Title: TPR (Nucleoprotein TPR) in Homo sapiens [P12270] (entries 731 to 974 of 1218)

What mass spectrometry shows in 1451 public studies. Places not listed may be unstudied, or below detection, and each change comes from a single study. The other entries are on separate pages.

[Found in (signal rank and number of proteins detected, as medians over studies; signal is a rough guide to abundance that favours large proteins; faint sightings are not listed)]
  HMy2.C1R cells	no. 2000 of 7700 (1 study)
  cardiac organoids	no. 1700 of 5200 (2 studies, 1500 to 1800)
  myotubes	no. 1200 of 2500 (3 studies, 470 to 1300)
  pancreas	no. 1400 of 3600 (6 studies, 670 to 2200)
  neuroepithelial stem cells	no. 1300 of 3200 (1 study)
  fibroblastic foci	no. 1000 of 2000 (2 studies, 900 to 1200)
  liver	no. 1600 of 4800 (18 studies, middle half 1000 to 2400)
  iPSC-derived skeletal muscle cells	no. 810 of 1200 (1 study)
  liver metastasis	no. 2000 of 7000 (1 study)
  esophageal epithelium	no. 1200 of 2500 (1 study)
  LN-18 cells	no. 1100 of 2300 (1 study)
  mitral valve	no. 1300 of 3000 (1 study)
  anterior lens capsule	no. 1800 of 5500 (1 study)
  differentiated neurons	no. 1400 of 3200 (1 study)
  Huh7 cells (Homo sapiens with Dengue virus)	no. 1000 of 1800 (1 study)
  intestine	no. 1200 of 2600 (1 study)
  entorhinal cortex	no. 1700 of 4800 (1 study)
  ascending colon	no. 1200 of 2300 (1 study)
  limbal epithelial stem cells	no. 1600 of 4100 (1 study)
  meninges	no. 1300 of 2800 (2 studies, 970 to 1600)
  left atrial appendage	no. 1200 of 2200 (1 study)
  microglia	no. 2100 of 7200 (1 study)
  high-grade glioma	no. 1500 of 3500 (2 studies, 1000 to 1900)
  mature scar	no. 940 of 1400 (1 study)
  mature monocyte-derived dendritic cells (Homo sapiens with human herpesvirus 1)	no. 1500 of 3800 (1 study)
  bone marrow mesenchymal progenitor cells	no. 1500 of 3500 (1 study)
  HCC1937 cells	no. 1600 of 4100 (1 study)
  Huh7 cells (Homo sapiens with Poliovirus)	no. 1100 of 1800 (1 study)
  colon goblet cells	no. 2100 of 6800 (1 study)
  QH cells	no. 1600 of 3500 (1 study)
  glomeruli	no. 1700 of 3800 (2 studies, 1000 to 2300)
  olfactory neuroepithelial cells	no. 1400 of 2900 (1 study)
  lung adenocarcinoma cells	no. 2300 of 7100 (2 studies, 200 to 4300)
  HFF-1 cells (Homo sapiens with Monkeypox virus)	no. 1500 of 3000 (1 study)
  Huh7 cells (Homo sapiens with Zika virus)	no. 1200 of 1800 (1 study)
  cytotrophoblast progenitor cells	no. 1500 of 2900 (1 study)
  skeletal muscle fibers	no. 1300 of 2400 (3 studies, 1100 to 1800)
  cardiac microtissue	no. 1600 of 3300 (1 study)
  mature monocyte-derived dendritic cells (Homo sapiens with human herpesvirus 2)	no. 1700 of 3800 (1 study)
  primary hepatocytes	no. 2000 of 5400 (2 studies, 1700 to 2300)
  monocyte-derived mature dendritic cells (Homo sapiens with Human alphaherpesvirus 2)	no. 1700 of 3900 (1 study)
  skin organoid epidermis	no. 2300 of 7100 (1 study)
  hepatocytes	no. 1700 of 3800 (6 studies, 1200 to 2700)
  left ventricle	no. 2000 of 5000 (5 studies, 1200 to 2600)
  lung alveoli	no. 1100 of 1700 (1 study)
  monocyte-derived mature dendritic cells (Homo sapiens with Human alphaherpesvirus 1)	no. 1700 of 3900 (1 study)
  triple-negative breast cancer cells	no. 1300 of 2300 (1 study)
  mature monocyte-derived dendritic cells	no. 1700 of 3800 (1 study)
  visceral adipose tissue	no. 1400 of 2500 (1 study)
  hippocampal graft (Homo sapiens with Mus musculus)	no. 2500 of 7600 (1 study)
  intestinal organoid monolayers (Homo sapiens with microbial community)	no. 2300 of 6300 (1 study)
  jejunal enterocytes	no. 2200 of 6200 (1 study)
  cultured adipocytes	no. 2200 of 6000 (1 study)
  monocytes (Homo sapiens with Zika virus)	no. 1500 of 2800 (1 study)
  NCI-H660 cells	no. 2900 of 9500 (1 study)
  jejunal enteroids	no. 2400 of 6700 (1 study)
  monocyte-derived mature dendritic cells	no. 1900 of 3900 (1 study)
  thoracic aorta	no. 2500 of 6800 (1 study)
  skeletal muscle	no. 1700 of 3200 (7 studies, 700 to 3400)
  epidermis of skin equivalent	no. 1900 of 3700 (1 study)
  subcutaneous adipose tissue	no. 2200 of 4800 (2 studies, 1900 to 2400)
  adipocytes	no. 1900 of 3700 (2 studies, 1300 to 2600)
  cerebral cortex	no. 2400 of 5500 (4 studies, 1200 to 3600)
  hepatocyte spheroids	no. 1900 of 3200 (1 study)
  femoral artery	no. 2000 of 3600 (1 study)
  MDA-MB-415 cells	no. 2100 of 4000 (1 study)
  gingival crevicular fluid (Homo sapiens with microbial community)	no. 1700 of 2500 (1 study)
  IMR-90 cells	no. 2900 of 7500 (1 study)
  olfactory bulb	no. 1800 of 2700 (1 study)
  intermediate monocytes	no. 2200 of 4100 (1 study)
  olfactory mucosa	no. 2000 of 3300 (1 study)
  muscle-tendon tissue	no. 1900 of 3000 (1 study)
  circulating osteoprogenitor cells	no. 1800 of 2900 (1 study)
  bronchoalveolar lavage fluid	no. 2400 of 4600 (1 study)
  myocardium	no. 1900 of 2800 (1 study)
  jejunal mucosa	no. 2800 of 6400 (1 study)
  temporal cortex	no. 2500 of 4800 (2 studies, 2400 to 2500)
  cartilage chondrocytes	no. 2000 of 3100 (1 study)
  sensorimotor cortex	no. 2100 of 3200 (1 study)
  2-cell embryo	no. 2900 of 6100 (1 study)
  middle temporal gyrus	no. 2100 of 3200 (1 study)
  premotor cortex	no. 2300 of 3700 (1 study)
  RERF-LC-KJ cells	no. 2100 of 3300 (1 study)
  motor cortex	no. 2100 of 3000 (1 study)
  iPSC-derived midbrain dopaminergic neurons	no. 3100 of 6800 (2 studies, 2500 to 3700)
  frontal cortex	no. 2400 of 3900 (4 studies, 2100 to 2500)
  carotid atherosclerotic plaque	no. 2600 of 4400 (1 study)
  aortic valve	no. 2500 of 3800 (1 study)
  temporal lobe	no. 2500 of 3800 (1 study)
  substantia nigra	no. 2900 of 5200 (1 study)

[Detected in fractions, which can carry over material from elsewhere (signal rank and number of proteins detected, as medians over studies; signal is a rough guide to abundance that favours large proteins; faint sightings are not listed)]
  Huh7 cells, nucleus	no. 11 of 4200 (1 study)
  K562 cells, NP-40-soluble fraction	no. 17 of 5400 (1 study)
  RPE1 cells, chromatin	no. 23 of 4600 (1 study)
  fibroblasts, nucleus (Homo sapiens with Murine respirovirus)	no. 28 of 6600 (1 study)
  fibroblasts, nucleus	no. 28 of 6600 (1 study)
  PC-3 cells, membranes	no. 29 of 4600 (1 study)
  H522 cells, culture medium	no. 22 of 1300 (1 study)
  U2OS cells, microtubule-enriched residue	no. 44 of 2800 (1 study)
  HEK293 cells, chromatin	no. 61 of 4500 (1 study)
  colorectal cancer cell lines, culture medium	no. 60 of 4100 (1 study)
  pancreatic cancer cell lines, culture medium	no. 65 of 4100 (1 study)
  lung cancer cell lines, culture medium	no. 72 of 4100 (1 study)
  HAP1 cells, nucleus	no. 56 of 2400 (1 study)
  KBM-7 cells, chromatin	no. 84 of 3200 (1 study)
  cancer-associated fibroblasts, culture medium	no. 98 of 4100 (1 study)
  keratinocytes, integrin adhesion complexes	no. 63 of 1500 (1 study)
  HCT116 cells, nucleus	no. 92 of 3100 (4 studies, 19 to 330)
  HEK293 cells, Sarkosyl-soluble fraction	no. 100 of 3300 (1 study)
  HEK293F cells, nucleus	no. 150 of 5100 (1 study)
  HEK293T cells, microsomes	no. 180 of 6400 (1 study)
  Huh7 cells, cytoplasm	no. 170 of 5700 (1 study)
  HNSCC cell lines, culture medium	no. 130 of 3000 (1 study)
  foreskin fibroblasts, nucleus	no. 170 of 4500 (1 study)
  T-47D cells, extracellular vesicles	no. 68 of 690 (1 study)
  Jurkat cells, nucleus	no. 110 of 1900 (1 study)
  fetal cortex cerebroids, soluble ECM fraction	no. 140 of 2800 (1 study)
  HPDE cells, culture medium	no. 120 of 2000 (1 study)
  HEK293T cells, FUS droplets	no. 130 of 2400 (1 study)
  coronary artery endothelial cells, nucleus	no. 99 of 1200 (1 study)
  MDA-MB-468 cells, culture medium	no. 150 of 2400 (1 study)
  REH cells, nucleus	no. 120 of 1400 (1 study)
  ASC52telo cells, extracellular vesicles	no. 220 of 3700 (1 study)
  plasma cells, cell surface	no. 210 of 3500 (1 study)
  MIA PaCa-2 cells, soluble fraction	no. 170 of 2000 (1 study)
  BEAS-2B cells, nucleus	no. 240 of 3600 (1 study)
  BxPC-3 cells, culture medium	no. 200 of 2600 (1 study)
  fibroblasts, mitochondria	no. 190 of 2300 (1 study)
  pancreatic cancer cell lines, nucleus	no. 210 of 2800 (1 study)
  HEK293 cells, soluble fraction	no. 260 of 4300 (1 study)
  MCF-7 cells, extracellular vesicles	no. 180 of 2000 (2 studies, 160 to 200)
  naive pluripotent stem cells, chromatin	no. 310 of 5600 (1 study)
  MIA PaCa-2 cells, culture medium	no. 210 of 2500 (3 studies, 180 to 280)
  kidney organoids, cellular fraction	no. 290 of 4100 (1 study)
  hippocampus, lysis buffer extract	no. 300 of 4300 (1 study)
  H1703 cells, culture medium	no. 160 of 1100 (1 study)
  HEK293 cells, nucleus	no. 180 of 1200 (1 study)
  HEK293 cells, nucleoplasm	no. 330 of 3700 (2 studies, 92 to 560)
  SH-SY5Y cells, cell surface	no. 260 of 2300 (1 study)
  PANC-1 cells, culture medium	no. 220 of 1600 (3 studies, 200 to 270)
  A549 cells, nucleus	no. 210 of 1500 (1 study)
  retina, lysis buffer extract	no. 360 of 4400 (1 study)
  MDA-MB-231 cells, cell surface	no. 120 of 450 (1 study)
  MEG-01 cells, secretome	no. 270 of 2300 (1 study)
  NCI-H2081 cells, culture medium	no. 210 of 1400 (1 study)
  MDA-MB-231 cells, nucleus	no. 380 of 4600 (1 study)
  placenta, extracellular matrix	no. 190 of 1100 (1 study)
  HCC4018 cells, culture medium	no. 220 of 1500 (1 study)
  RL95-2 cells, extracellular vesicles	no. 220 of 1400 (1 study)
  glioblastoma cells, culture medium	no. 290 of 2300 (2 studies, 100 to 470)
  MDS-L cells, nucleus	no. 300 of 2400 (1 study)
  LS1034 cells, culture medium	no. 490 of 5700 (1 study)
  RS4;11 cells, cell surface	no. 330 of 2600 (1 study)
  HL-60 cells, nucleus	no. 260 of 1600 (2 studies, 2 to 520)
  HCT116 cells, cytoplasm	no. 380 of 3200 (1 study)
  LoVo cells, culture medium	no. 310 of 2100 (1 study)
  fibroblasts, organelles	no. 550 of 6700 (1 study)
  U2OS cells, nucleus	no. 330 of 2300 (2 studies, 270 to 390)
  NCI-H358 cells in decellularized lung scaffold, extracellular matrix extract (Homo sapiens with Rattus norvegicus)	no. 380 of 3000 (1 study)
  KU812 cells, RNA-binding proteome	no. 260 of 1400 (1 study)
  SU-DHL-5 cells, chromatin	no. 410 of 3400 (1 study)
  PC-3 cells, extracellular vesicles	no. 420 of 3600 (1 study)
  HCT116 cells, culture medium	no. 350 of 2400 (2 studies, 340 to 360)
  glioblastoma cells, mitochondria-associated membranes	no. 610 of 7500 (1 study)
  CD4+ T cells, extracellular vesicles	no. 230 of 1000 (1 study)
  iPSC-derived astrocytes, culture medium	no. 420 of 3100 (1 study)
  KM12L4a cells, culture medium	no. 390 of 2700 (1 study)
  rhabdomyosarcoma cells, membranes	no. 510 of 4500 (1 study)
  SUP-B15 cells, cell surface	no. 380 of 2300 (1 study)
  MDA-MB-231 cells, culture medium	no. 420 of 2800 (2 studies, 330 to 510)
  regulatory T cells, extracellular vesicles	no. 230 of 840 (1 study)
  RPE1 cells, DNA-protein cross-links	no. 380 of 2200 (1 study)
  LNCaP cells, extracellular vesicles	no. 510 of 3800 (1 study)
  HL-60 cells, SMA-resistant membranes	no. 310 of 1400 (1 study)
  RPMI 8226 cells, cell surface	no. 420 of 2600 (2 studies, 410 to 440)
  K562 cells, lysosomes	no. 520 of 3700 (1 study)
  Expi293F cells, extracellular vesicles	no. 450 of 2900 (1 study)
  HEK293 cells, cytosol	no. 500 of 3500 (1 study)
  fibroblasts, cytosol	no. 680 of 6100 (1 study)
  fibroblasts, organelles (Homo sapiens with Murine respirovirus)	no. 720 of 6700 (1 study)
  fetal cortex cerebroids, insoluble extracellular matrix fraction	no. 440 of 2500 (1 study)
  HEK293 cells, culture medium	no. 320 of 1300 (1 study)
  EBV B lymphoblastoid cells, cell surface	no. 470 of 2700 (1 study)
  iPSC-derived cardiac fibroblast matrix, decellularized extracellular matrix	no. 690 of 5700 (1 study)
  hippocampus, RIPA buffer extract	no. 590 of 4200 (1 study)
  engineered vascular tissue, ECM-enriched extract (guanidine)	no. 830 of 7800 (1 study)
  REH cells, cell surface	no. 460 of 2300 (1 study)
  iPSC-derived motor neurons, synaptosomes	no. 550 of 3300 (1 study)
  BLaER1 cells, chromatin	no. 690 of 4800 (1 study)
  retina, RIPA buffer extract	no. 670 of 4600 (1 study)
  HT-29 cells, culture medium	no. 470 of 2200 (1 study)
  HBEC34-KT cells, culture medium	no. 380 of 1400 (1 study)
  pancreatic ductal adenocarcinoma cells, secretome	no. 570 of 3100 (1 study)
  MOLM-13 cells, mitochondria	no. 480 of 2100 (1 study)
  COLO 205 cells, culture medium	no. 500 of 2200 (1 study)
  engineered vascular tissue, soluble extract	no. 950 of 8100 (1 study)
  BV-173 cells, cell surface	no. 530 of 2500 (1 study)
  A549 cells, culture medium	no. 400 of 1400 (1 study)
  pancreatic cancer cell lines, cell surface	no. 640 of 3600 (1 study)
  induced pluripotent stem cells, culture medium	no. 440 of 1600 (1 study)
  SEM cells, cell surface	no. 540 of 2400 (1 study)
  K562 cells, lysosomal insoluble fraction	no. 670 of 3600 (1 study)
  cerebral cortex, microvessels	no. 880 of 6100 (1 study)
  Caco-2 cells, culture medium	no. 530 of 2200 (1 study)
  U2OS cells, chromatin	no. 690 of 3600 (2 studies, 540 to 850)
  KOPN-8 cells, cell surface	no. 560 of 2100 (1 study)
  WI-26 fibroblasts, culture medium	no. 540 of 2000 (1 study)
  LoVo cells, extracellular vesicles	no. 550 of 2000 (1 study)
  kidney organoids, extracellular matrix	no. 740 of 3500 (1 study)
  SW480 cells, culture medium	no. 590 of 2200 (1 study)
  BEL-1 cells, cell surface	no. 610 of 2300 (1 study)
  HS-5 cells, culture medium	no. 560 of 1900 (1 study)
  SH-SY5Y cells, extracellular neuromelanin-like granules	no. 550 of 1900 (1 study)
  NCI-H358 tumoroids, extracellular matrix extract	no. 640 of 2500 (1 study)
  L363 cells, cell surface	no. 690 of 3000 (1 study)
  MIA PaCa-2 cells, membranes	no. 630 of 2300 (1 study)
  MDA-MB-231 cells, mitochondria	no. 620 of 2100 (1 study)
  MM.1S cells, cell surface	no. 750 of 2900 (1 study)
  HUVEC, culture medium	no. 780 of 3100 (1 study)
  3D bone model, culture medium	no. 680 of 2300 (1 study)
  AMO-1 cells, cell surface	no. 830 of 3300 (2 studies, 680 to 980)
  KE-37 cells, centrosomes	no. 810 of 3000 (1 study)
  angular gyrus, sarkosyl-insoluble fraction	no. 940 of 4000 (1 study)
  fetal cortex cerebroids, cellular CHAPS-soluble fraction	no. 790 of 2700 (1 study)
  liver, low-speed pellet	no. 920 of 3600 (1 study)
  Jurkat cells, extracellular vesicles	no. 1300 of 4600 (1 study)
  A549 cells, late endosomes (Homo sapiens with Influenza A virus)	no. 2000 of 7200 (1 study)
  IMR-90 cells, soluble fraction	no. 2100 of 7100 (1 study)

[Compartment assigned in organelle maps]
  nucleus	U2OS cells, NCI-H1568 cells, NCI-H727 cells, Flp-In 293 cells, HEK293 cells, SGBS adipocytes, SGBS preadipocytes, THP-1 cells, HCT116 cells

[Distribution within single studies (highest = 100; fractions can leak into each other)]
  bone cancer cell lines 100, autonomic ganglia cancer cell lines 94, endometrium cancer cell lines 93, upper aerodigestive tract cancer cell lines 80, down to pleura cancer cell lines 38
  ABC-1 cells 100, PC-3 cells 64, RERF-LC-KJ cells 3
  HCC1937 cells 100, SUM185PE cells 70, MDA-MB-453 cells 69, HCC1599 cells 68, down to HCC2157 cells 23
  JSQ-3 cells 100, SQ20B cells 83, SCC61 cells 31
  Kupffer cells 100, liver sinusoidal endothelial cells 44, hepatic stellate cells 43, hepatocytes 26
  fractions of trophectoderm stem cells: whole 100
  stromal vascular fraction 100, white adipose tissue 82, adipocytes 45
  Hep3B cells 100, PH5CH hepatocytes 93, SNU-387 cells 81, HepG2 cells 81, down to HuH-1 cells 49
  Panc 10.05 cells 100, SW1990 cells 84, PANC-1 cells 67, MIA PaCa-2 cells 61, down to AsPC-1 cells 52
  PH5CH-LTm cells 100, PH5CM-LTb1 cells 95, Hep3B cells 91, PH5CH cells 84, down to HuH-1 cells 45
  PANC-1 cells 100, PANC-1 and stellate cell co-culture 92, pancreatic stellate cells 8
  PANC-1 cells 100, PANC-1 and stellate cell co-culture 95, pancreatic stellate cells 42
  IGROV1 cells 100, A2780 cells 84, OVSAHO cells 78, KURAMOCHI cells 77, down to CaOV3 cells 48
  fractions of HEK293T cells: whole 100, microsomes 54, REEP5-positive ER membrane vesicles 50
  fractions of HEK293T cells: whole 100, SEC61b-positive ER membrane vesicles 42, microsomes 39
  fractions of MDA-MB-231 cells: large extracellular vesicles 100, small extracellular vesicles 85, blebbisomes 60, motile vesicles 23